# Mus musculus Ccnf (Cyclin-F)

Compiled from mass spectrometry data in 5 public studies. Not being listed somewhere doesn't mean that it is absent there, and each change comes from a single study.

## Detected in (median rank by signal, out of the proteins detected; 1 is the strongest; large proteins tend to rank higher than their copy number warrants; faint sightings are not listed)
• IMG microglial cells; no. 5000 of 8300 (1 study)

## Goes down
• mouse embryonic fibroblasts with wild-type eIF2α (S/S); 200 nM halofuginone (5 h) vs untreated, in eIF2α S/S cells: 1.7-fold (n=2)
• mouse embryonic fibroblasts with non-phosphorylatable eIF2α (S51A, A/A); 200 nM halofuginone (5 h) vs untreated, in eIF2α A/A cells: 1.7-fold (n=2)
• mouse EPP2 pancreatic cancer cells with doxycycline-induced Cas9; 50 nM rapamycin (40 h) vs DMSO in Ctu1 knockout cells: 2.8-fold (n=5)
• mouse EPP2 pancreatic cancer cells with doxycycline-induced Cas9; 50 nM rapamycin (40 h) vs DMSO in Elp3 knockout cells: 2.8-fold (n=5)

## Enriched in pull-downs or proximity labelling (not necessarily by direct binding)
• anti-HA pull-downs from mouse N2a cells stably expressing HA-FLAG-tagged proteins; HA-FLAG-CCNF pull-down vs HA-FLAG-TBC1D7 pull-down: 910-fold (n=3)

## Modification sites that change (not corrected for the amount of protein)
• S577 phosphorylation (P51944): ULK1/ULK2 double knockout mouse embryonic fibroblasts; HBSS starvation (1 h) vs fed DMEM, in ULK1-re-expressing cells: 4.3-fold lower (n=5)